== Drosophila melanogaster Reticulocalbin-3 (scf) ==

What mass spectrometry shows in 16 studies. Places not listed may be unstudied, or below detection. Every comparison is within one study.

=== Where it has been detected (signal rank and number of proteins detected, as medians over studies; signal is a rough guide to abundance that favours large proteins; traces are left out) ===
S2 cells  no. 34 of 1400 (1 study)
S2 cells (Drosophila melanogaster with Cricket paralysis virus)  no. 48 of 750 (2 studies, 31 to 65)
S2R+ cells  no. 260 of 4200 (1 study)
testis  no. 430 of 5700 (1 study)
flight muscle  no. 430 of 2200 (1 study)
prepupa  no. 820 of 6900 (1 study)
larva  no. 810 of 5100 (2 studies, 670 to 940)
male accessory gland  no. 780 of 1500 (1 study)
whole body  no. 1900 of 4900 (2 studies, 710 to 3000)
head  no. 2300 of 5300 (3 studies, 1200 to 3000)

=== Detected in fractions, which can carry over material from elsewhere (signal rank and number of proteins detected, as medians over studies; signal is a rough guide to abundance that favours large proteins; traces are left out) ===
L2-4 cells, membranes  no. 94 of 3900 (1 study)
L2-4 cells, soluble nuclear extract  no. 170 of 3800 (1 study)
L2-4 cells, cytoplasm  no. 190 of 3300 (1 study)
S2 cells, lipid droplets  no. 220 of 4100 (1 study)
L2-4 cells, chromatin  no. 290 of 3400 (1 study)

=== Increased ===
Lsp2 knockdown vs control [Drosophila melanogaster prepupae]: 1.7-fold (n=6)

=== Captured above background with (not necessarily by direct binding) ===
Golgi Mgat2-TurboID vs cytosolic V5-TurboID labeling [NeutrAvidin pull-downs of biotinylated proteins from fat body of Drosophila melanogaster larvae 6 h after wing imaginal disc ablation]: 340-fold (n=3)
ER BirA*G3-ER vs cytosolic V5-TurboID labeling [NeutrAvidin pull-downs of biotinylated proteins from fat body of Drosophila melanogaster larvae 6 h after wing imaginal disc ablation]: 180-fold (n=3)
Golgi Mgat2-TurboID vs cytosolic V5-TurboID labeling [NeutrAvidin pull-downs of biotinylated proteins from fat body of Drosophila melanogaster larvae 0 h after wing imaginal disc ablation]: 1400-fold (n=3)
ER BirA*G3-ER vs cytosolic V5-TurboID labeling [NeutrAvidin pull-downs of biotinylated proteins from fat body of Drosophila melanogaster larvae 0 h after wing imaginal disc ablation]: 440-fold (n=3); this study has 2 more such comparisons
dSTING-MiniTurbo pull-down vs EGFP control [streptavidin pull-downs of biotinylated proteins from Drosophila S2 cells]: 6.7-fold (n=6)